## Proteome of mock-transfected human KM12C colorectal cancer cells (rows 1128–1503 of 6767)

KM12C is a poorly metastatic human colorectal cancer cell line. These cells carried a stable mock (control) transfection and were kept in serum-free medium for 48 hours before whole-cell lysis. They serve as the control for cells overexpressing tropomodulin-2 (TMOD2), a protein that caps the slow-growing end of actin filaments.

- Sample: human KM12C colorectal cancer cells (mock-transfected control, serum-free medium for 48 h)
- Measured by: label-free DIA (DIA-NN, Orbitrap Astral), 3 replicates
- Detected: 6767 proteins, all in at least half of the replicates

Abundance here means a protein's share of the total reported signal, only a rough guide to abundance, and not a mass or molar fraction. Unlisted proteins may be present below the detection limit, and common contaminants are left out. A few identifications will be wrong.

rank	gene	accession	amount (%)	detected_in
1128	PSMG1	O95456	0.015	3/3
1129	SF3A3	Q12874	0.015	3/3
1130	XPNPEP1	Q9NQW7	0.015	3/3
1131	MACF1	Q9UPN3	0.015	3/3
1132	PLPP2	O43688	0.015	3/3
1133	RAB18	Q9NP72	0.015	3/3
1134	ESYT1	Q9BSJ8	0.015	3/3
1135	MYOF	Q9NZM1	0.015	3/3
1136	PPID	Q08752	0.015	3/3
1137	RDH11	Q8TC12	0.015	3/3
1138	PFAS	O15067	0.015	3/3
1139	PPM1G	O15355	0.015	3/3
1140	PNPT1	Q8TCS8	0.015	3/3
1141	CSTB	P04080	0.015	3/3
1142	EHD4	Q9H223	0.015	3/3
1143	CYFIP1	Q7L576	0.015	3/3
1144	PRPS1	P60891	0.015	3/3
1145	PDCD5	O14737	0.015	3/3
1146	UTP20	O75691	0.015	3/3
1147	ZC3H15	Q8WU90	0.015	3/3
1148	ARHGAP1	Q07960	0.015	3/3
1149	FAM120A	Q9NZB2	0.015	3/3
1150	METAP1	P53582	0.015	3/3
1151	RPRD1B	Q9NQG5	0.015	3/3
1152	VAPB	O95292	0.015	3/3
1153	BRIX1	Q8TDN6	0.015	3/3
1154	ATP5MK	Q96IX5	0.015	3/3
1155	NUDT5	Q9UKK9	0.015	3/3
1156	COA3	Q9Y2R0	0.015	3/3
1157	RBM39	Q14498	0.015	3/3
1158	MRPS23	Q9Y3D9	0.015	3/3
1159	MRPS26	Q9BYN8	0.015	3/3
1160	SNRNP40	Q96DI7	0.015	3/3
1161	AP2M1	Q96CW1	0.015	3/3
1162	MCM2	P49736	0.015	3/3
1163	NUTF2	P61970	0.015	3/3
1164	RAVER1	Q8IY67	0.015	3/3
1165	IMPA1	P29218	0.015	3/3
1166	THYN1	Q9P016	0.014	3/3
1167	GSTZ1	O43708	0.014	3/3
1168	DDX23	Q9BUQ8	0.014	3/3
1169	SRSF9	Q13242	0.014	3/3
1170	VPS29	Q9UBQ0	0.014	3/3
1171	MRPS28	Q9Y2Q9	0.014	3/3
1172	GAR1	Q9NY12	0.014	3/3
1173	PRPF6	O94906	0.014	3/3
1174	AP1G1	O43747	0.014	3/3
1175	COX5B	P10606	0.014	3/3
1176	TXLNA	P40222	0.014	3/3
1177	NHP2	Q9NX24	0.014	3/3
1178	AKR1B1	P15121	0.014	2/3
1179	ABCF1	Q8NE71	0.014	3/3
1180	HNRNPH2	P55795	0.014	3/3
1181	PQBP1	O60828	0.014	3/3
1182	MRPS34	P82930	0.014	3/3
1183	MARS1	P56192	0.014	3/3
1184	RSU1	Q15404	0.014	3/3
1185	SOX9	P48436	0.014	3/3
1186	ENAH	Q8N8S7	0.014	3/3
1187	CYP2S1	Q96SQ9	0.014	3/3
1188	HSPB1	P04792	0.014	3/3
1189	IPO5	O00410	0.014	3/3
1190	SCARB1	Q8WTV0	0.014	3/3
1191	ADAM9	Q13443	0.014	3/3
1192	MRPS16	Q9Y3D3	0.014	3/3
1193	AGR3	Q8TD06	0.014	3/3
1194	RTRAF	Q9Y224	0.014	3/3
1195	TUBG1	P23258	0.014	3/3
1196	PFDN2	Q9UHV9	0.014	3/3
1197	SRP72	O76094	0.014	3/3
1198	PDXDC1	Q6P996	0.014	3/3
1199	ARL6IP1	Q15041	0.014	3/3
1200	TSNAX	Q99598	0.014	3/3
1201	PSMD9	O00233	0.014	3/3
1202	G3BP2	Q9UN86	0.014	3/3
1203	GLG1	Q92896	0.014	3/3
1204	SFXN3	Q9BWM7	0.014	3/3
1205	EIF5B	O60841	0.014	3/3
1206	HSPBP1	Q9NZL4	0.014	3/3
1207	SMC3	Q9UQE7	0.014	3/3
1208	TANGO2	Q6ICL3	0.014	3/3
1209	ARL8B	Q9NVJ2	0.014	3/3
1210	SRRM2	Q9UQ35	0.014	3/3
1211	CHCHD2	Q9Y6H1	0.014	3/3
1212	RPS23	P62266	0.014	3/3
1213	THUMPD1	Q9NXG2	0.014	3/3
1214	ABCF2	Q9UG63	0.014	3/3
1215	LRRC40	Q9H9A6	0.014	3/3
1216	MRPL58	Q14197	0.014	3/3
1217	DDX18	Q9NVP1	0.014	3/3
1218	PLBD2	Q8NHP8	0.014	3/3
1219	ACTL6A	O96019	0.014	3/3
1220	UMPS	P11172	0.014	3/3
1221	RTN4	Q9NQC3	0.014	3/3
1222	NDUFV1	P49821	0.014	3/3
1223	SNX5	Q9Y5X3	0.014	3/3
1224	TPR	P12270	0.014	3/3
1225	SLC2A1	P11166	0.014	3/3
1226	CALU	O43852	0.014	3/3
1227	VIM	P08670	0.014	3/3
1228	CSNK1A1	P48729	0.014	3/3
1229	YKT6	O15498	0.014	3/3
1230	CAD	P27708	0.014	3/3
1231	MRPL11	Q9Y3B7	0.014	3/3
1232	OXA1L	Q15070	0.014	3/3
1233	PNN	Q9H307	0.014	3/3
1234	LYAR	Q9NX58	0.013	3/3
1235	CSTF1	Q05048	0.013	3/3
1236	MCU	Q8NE86	0.013	3/3
1237	ME1	P48163	0.013	3/3
1238	RAB1B	Q9H0U4	0.013	3/3
1239	AIP	O00170	0.013	3/3
1240	APOO	Q9BUR5	0.013	3/3
1241	TFAM	Q00059	0.013	3/3
1242	MRPL17	Q9NRX2	0.013	3/3
1243	PIK3C3	Q8NEB9	0.013	3/3
1244	NOMO1	Q15155	0.013	3/3
1245	GPD2	P43304	0.013	3/3
1246	FAM107B	Q9H098	0.013	3/3
1247	NDUFS1	P28331	0.013	3/3
1248	CLIC4	Q9Y696	0.013	3/3
1249	PAM16	Q9Y3D7	0.013	3/3
1250	MTX1	Q13505	0.013	3/3
1251	VARS1	P26640	0.013	3/3
1252	NCLN	Q969V3	0.013	3/3
1253	ABHD11	Q8NFV4	0.013	3/3
1254	L2HGDH	Q9H9P8	0.013	3/3
1255	MRPS7	Q9Y2R9	0.013	3/3
1256	ZRANB2	O95218	0.013	3/3
1257	ACAD11	Q709F0	0.013	3/3
1258	PRRC2B	Q5JSZ5	0.013	3/3
1259	TWF1	Q12792	0.013	3/3
1260	ATP5PD	O75947	0.013	3/3
1261	NOP58	Q9Y2X3	0.013	3/3
1262	PDCD4	Q53EL6	0.013	3/3
1263	UNG	P13051	0.013	3/3
1264	UNC45A	Q9H3U1	0.013	3/3
1265	EBNA1BP2	Q99848	0.013	3/3
1266	CORO1C	Q9ULV4	0.013	3/3
1267	POTEJ	P0CG39	0.013	3/3
1268	SMS	P52788	0.013	3/3
1269	WDR12	Q9GZL7	0.013	3/3
1270	MRPL4	Q9BYD3	0.013	3/3
1271	INPP1	P49441	0.013	3/3
1272	ARPC1A	Q92747	0.013	3/3
1273	GRB2	P62993	0.013	3/3
1274	BZW1	Q7L1Q6	0.013	3/3
1275	CHLSN	Q9BRJ6	0.013	3/3
1276	PTPN21	Q16825	0.013	3/3
1277	MICOS13	Q5XKP0	0.013	3/3
1278	AGPS	O00116	0.013	3/3
1279	FGFR4	P22455	0.013	3/3
1280	DDX47	Q9H0S4	0.013	3/3
1281	MACROD1	Q9BQ69	0.013	3/3
1282	ENOPH1	Q9UHY7	0.013	3/3
1283	CHD4	Q14839	0.013	3/3
1284	MRPS27	Q92552	0.013	3/3
1285	SUPT5H	O00267	0.013	3/3
1286	BOLA2	Q9H3K6	0.013	3/3
1287	GPS1	Q13098	0.013	3/3
1288	SPATA20	Q8TB22	0.013	3/3
1289	MARCKS	P29966	0.013	3/3
1290	IGF2BP3	O00425	0.013	3/3
1291	STK39	Q9UEW8	0.013	3/3
1292	UBA2	Q9UBT2	0.013	3/3
1293	CDIPT	O14735	0.013	3/3
1294	TPP2	P29144	0.013	3/3
1295	MTDH	Q86UE4	0.013	3/3
1296	PTPA	Q15257	0.013	3/3
1297	CD151	P48509	0.013	3/3
1298	PGP	A6NDG6	0.013	3/3
1299	UBLCP1	Q8WVY7	0.013	3/3
1300	RRS1	Q15050	0.013	3/3
1301	RO60	P10155	0.013	3/3
1302	MSI2	Q96DH6	0.013	3/3
1303	CMAS	Q8NFW8	0.013	3/3
1304	ATAD3A	Q9NVI7	0.013	3/3
1305	FSCN1	Q16658	0.013	3/3
1306	GBA1	P04062	0.013	3/3
1307	CTPS1	P17812	0.013	3/3
1308	ACY1	Q03154	0.013	3/3
1309	RETSAT	Q6NUM9	0.013	3/3
1310	PLCB3	Q01970	0.012	3/3
1311	ATXN2L	Q8WWM7	0.012	3/3
1312	DNAJC3	Q13217	0.012	3/3
1313	FLYWCH2	Q96CP2	0.012	3/3
1314	BLVRA	P53004	0.012	3/3
1315	PNPO	Q9NVS9	0.012	3/3
1316	PPP2R2A	P63151	0.012	3/3
1317	STAT1	P42224	0.012	3/3
1318	GYG1	P46976	0.012	3/3
1319	UCHL5	Q9Y5K5	0.012	3/3
1320	GPD1L	Q8N335	0.012	3/3
1321	PCYT1A	P49585	0.012	3/3
1322	RAB5A	P20339	0.012	3/3
1323	ATP6V1B2	P21281	0.012	3/3
1324	TSR1	Q2NL82	0.012	3/3
1325	SCO2	O43819	0.012	3/3
1326	OSTF1	Q92882	0.012	3/3
1327	SEC13	P55735	0.012	3/3
1328	MPI	P34949	0.012	3/3
1329	REEP5	Q00765	0.012	3/3
1330	PRPF38B	Q5VTL8	0.012	3/3
1331	KLC2	Q9H0B6	0.012	3/3
1332	MBOAT7	Q96N66	0.012	3/3
1333	GNL3L	Q9NVN8	0.012	3/3
1334	OSBP	P22059	0.012	3/3
1335	TBC1D15	Q8TC07	0.012	3/3
1336	GSTK1	Q9Y2Q3	0.012	3/3
1337	HMGB3	O15347	0.012	3/3
1338	OPA1	O60313	0.012	3/3
1339	H2BC11/H2BC17/H2BC3/…	P06899	0.012	3/3
1340	TTC19	Q6DKK2	0.012	3/3
1341	EDC3	Q96F86	0.012	3/3
1342	RAE1	P78406	0.012	3/3
1343	GATD3	P0DPI2	0.012	3/3
1344	ERLIN1	O75477	0.012	3/3
1345	WDR18	Q9BV38	0.012	3/3
1346	AFG3L2	Q9Y4W6	0.012	3/3
1347	PDCL3	Q9H2J4	0.012	3/3
1348	NUP205	Q92621	0.012	3/3
1349	SRP54	P61011	0.012	3/3
1350	SLIT1	O75093	0.012	3/3
1351	MAPK14	Q16539	0.012	3/3
1352	SMC4	Q9NTJ3	0.012	3/3
1353	TXNDC17	Q9BRA2	0.012	3/3
1354	SLC25A4	P12235	0.012	3/3
1355	GDI1	P31150	0.012	3/3
1356	PTGES2	Q9H7Z7	0.012	3/3
1357	CSDE1	O75534	0.012	3/3
1358	TCOF1	Q13428	0.012	3/3
1359	NXF1	Q9UBU9	0.012	3/3
1360	SRSF11	Q05519	0.012	3/3
1361	CDC5L	Q99459	0.012	3/3
1362	ITPK1	Q13572	0.012	3/3
1363	ADSL	P30566	0.012	3/3
1364	ATP6V1G1	O75348	0.012	3/3
1365	XPO7	Q9UIA9	0.012	3/3
1366	YBX3	P16989	0.012	3/3
1367	CREB1	P16220	0.012	3/3
1368	HNRNPH3	P31942	0.012	3/3
1369	STT3B	Q8TCJ2	0.012	3/3
1370	ACAT2	Q9BWD1	0.012	3/3
1371	SPTLC1	O15269	0.012	3/3
1372	ADD3	Q9UEY8	0.012	3/3
1373	ADD1	P35611	0.012	3/3
1374	LLGL2	Q6P1M3	0.011	3/3
1375	TSG101	Q99816	0.011	3/3
1376	DNAJA1	P31689	0.011	3/3
1377	MRPS15	P82914	0.011	3/3
1378	NDUFAF3	Q9BU61	0.011	3/3
1379	REXO2	Q9Y3B8	0.011	3/3
1380	PES1	O00541	0.011	3/3
1381	PRRC1	Q96M27	0.011	3/3
1382	PRPSAP2	O60256	0.011	3/3
1383	DNAJC9	Q8WXX5	0.011	3/3
1384	RNMT	O43148	0.011	3/3
1385	NEK7	Q8TDX7	0.011	3/3
1386	EMC6	Q9BV81	0.011	3/3
1387	AP3B1	O00203	0.011	3/3
1388	XRN2	Q9H0D6	0.011	3/3
1389	SART1	O43290	0.011	3/3
1390	CIAPIN1	Q6FI81	0.011	3/3
1391	SPAG9	O60271	0.011	3/3
1392	CARM1	Q86X55	0.011	3/3
1393	FLII	Q13045	0.011	3/3
1394	SQOR	Q9Y6N5	0.011	3/3
1395	CDK11B	P21127	0.011	3/3
1396	NFS1	Q9Y697	0.011	3/3
1397	CCAR1	Q8IX12	0.011	3/3
1398	CNN3	Q15417	0.011	3/3
1399	PAIP1	Q9H074	0.011	3/3
1400	ECHDC1	Q9NTX5	0.011	3/3
1401	C1D	Q13901	0.011	3/3
1402	MT-ATP6	P00846	0.011	3/3
1403	CAB39	Q9Y376	0.011	3/3
1404	NUDT4	Q9NZJ9	0.011	3/3
1405	SRP14	P37108	0.011	3/3
1406	EIF1B/EIF1	O60739	0.011	3/3
1407	PTPN1	P18031	0.011	3/3
1408	HMGCL	P35914	0.011	3/3
1409	AP3D1	O14617	0.011	3/3
1410	PHF6	Q8IWS0	0.011	3/3
1411	XPO5	Q9HAV4	0.011	3/3
1412	PURA	Q00577	0.011	3/3
1413	FKBP11	Q9NYL4	0.011	3/3
1414	SUPV3L1	Q8IYB8	0.011	3/3
1415	CTSA	P10619	0.011	3/3
1416	SH3GL1	Q99961	0.011	3/3
1417	MYO1E	Q12965	0.011	3/3
1418	GOLGA1	Q92805	0.011	3/3
1419	USP7	Q93009	0.011	3/3
1420	NUP37	Q8NFH4	0.011	3/3
1421	DHRS4	Q9BTZ2	0.011	3/3
1422	MRPS18B	Q9Y676	0.011	3/3
1423	PCYT2	Q99447	0.011	3/3
1424	COPS4	Q9BT78	0.011	3/3
1425	LARP7	Q4G0J3	0.011	3/3
1426	TJP2	Q9UDY2	0.011	3/3
1427	MRPL24	Q96A35	0.011	3/3
1428	PRC1	O43663	0.011	3/3
1429	NDUFB9	Q9Y6M9	0.011	3/3
1430	LUC7L3	O95232	0.011	3/3
1431	LGALS3	P17931	0.011	3/3
1432	SCAMP2	O15127	0.011	3/3
1433	CYP51A1	Q16850	0.011	3/3
1434	PSMG2	Q969U7	0.011	3/3
1435	HMOX2	P30519	0.011	3/3
1436	DDX42	Q86XP3	0.011	3/3
1437	MRPL22	Q9NWU5	0.011	3/3
1438	NAA10	P41227	0.011	3/3
1439	AACS	Q86V21	0.011	3/3
1440	TARS2	Q9BW92	0.011	3/3
1441	AHNAK	Q09666	0.011	3/3
1442	FLAD1	Q8NFF5	0.011	3/3
1443	MYG1	Q9HB07	0.011	3/3
1444	OGFR	Q9NZT2	0.011	3/3
1445	MRPL21	Q7Z2W9	0.011	3/3
1446	PLOD3	O60568	0.011	3/3
1447	CC2D1A	Q6P1N0	0.011	3/3
1448	GNA11	P29992	0.011	3/3
1449	PKP2	Q99959	0.011	3/3
1450	DSP	P15924	0.011	3/3
1451	IDH3G	P51553	0.011	3/3
1452	NDUFA6	P56556	0.011	3/3
1453	PIN4	Q9Y237	0.011	3/3
1454	PMPCB	O75439	0.011	3/3
1455	TOR3A	Q9H497	0.011	3/3
1456	MRPL43	Q8N983	0.011	3/3
1457	SEC16A	O15027	0.011	3/3
1458	CCDC6	Q16204	0.011	3/3
1459	FKBP10	Q96AY3	0.011	3/3
1460	COQ9	O75208	0.011	3/3
1461	EIF2B1	Q14232	0.011	3/3
1462	NAA15	Q9BXJ9	0.011	3/3
1463	CAST	P20810	0.011	3/3
1464	PGK2	P07205	0.011	3/3
1465	RAB11FIP1	Q6WKZ4	0.011	3/3
1466	SYPL1	Q16563	0.011	3/3
1467	SMYD5	Q6GMV2	0.011	3/3
1468	PPME1	Q9Y570	0.011	3/3
1469	PFN2	P35080	0.011	3/3
1470	CUL4B	Q13620	0.011	3/3
1471	TMEM214	Q6NUQ4	0.011	3/3
1472	RRP1B	Q14684	0.011	3/3
1473	RAB28	P51157	0.011	3/3
1474	GIGYF2	Q6Y7W6	0.011	3/3
1475	NAA25	Q14CX7	0.01	3/3
1476	DCTN1	Q14203	0.01	3/3
1477	F11R	Q9Y624	0.01	3/3
1478	SNX12	Q9UMY4	0.01	3/3
1479	TOR1AIP1	Q5JTV8	0.01	3/3
1480	OAS3	Q9Y6K5	0.01	3/3
1481	SMU1	Q2TAY7	0.01	3/3
1482	BROX	Q5VW32	0.01	3/3
1483	PAK1	Q13153	0.01	3/3
1484	PDLIM5	Q96HC4	0.01	3/3
1485	SPON1	Q9HCB6	0.01	3/3
1486	SH3BGRL3	Q9H299	0.01	3/3
1487	CLTB	P09497	0.01	3/3
1488	ABI1	Q8IZP0	0.01	3/3
1489	TOMM34	Q15785	0.01	3/3
1490	FLNC	Q14315	0.01	3/3
1491	UBE2E3	Q969T4	0.01	3/3
1492	PPCS	Q9HAB8	0.01	3/3
1493	NDUFC2	O95298	0.01	3/3
1494	IPO7	O95373	0.01	3/3
1495	ANLN	Q9NQW6	0.01	3/3
1496	DKC1	O60832	0.01	3/3
1497	ALG5	Q9Y673	0.01	3/3
1498	DDI2	Q5TDH0	0.01	3/3
1499	BUD31	P41223	0.01	3/3
1500	DYNC1LI1	Q9Y6G9	0.01	3/3
1501	GTF3C5	Q9Y5Q8	0.01	3/3
1502	BAG2	O95816	0.01	3/3
1503	CSRP1	P21291	0.01	3/3